# TCDM_14336 (Ras-related protein rab-2a) in Trypanosoma cruzi

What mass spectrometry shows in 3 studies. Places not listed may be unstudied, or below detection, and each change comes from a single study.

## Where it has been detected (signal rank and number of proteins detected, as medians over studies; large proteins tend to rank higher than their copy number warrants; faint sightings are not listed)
cultured cells (Trypanosoma cruzi with Rattus norvegicus) — #220 of 3100 (1 study)
cultured cells — #570 of 3200 (3 studies, 460 to 750)
cultured cells — #700 of 1900 (1 study)

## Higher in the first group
Trypanosoma cruzi Sylvio X10 amastigotes purified from infected H9-C2 cardiomyocyte cultures vs Trypanosoma cruzi Sylvio X10 epimastigotes from axenic culture; amastigotes vs epimastigotes: 2.4× (n=4)
Trypanosoma cruzi Sylvio X10 cell culture-derived trypomastigotes from infected H9-C2 cardiomyocyte cultures vs Trypanosoma cruzi Sylvio X10 epimastigotes from axenic culture; cell-derived trypomastigotes vs epimastigotes: 1.4× (n=4)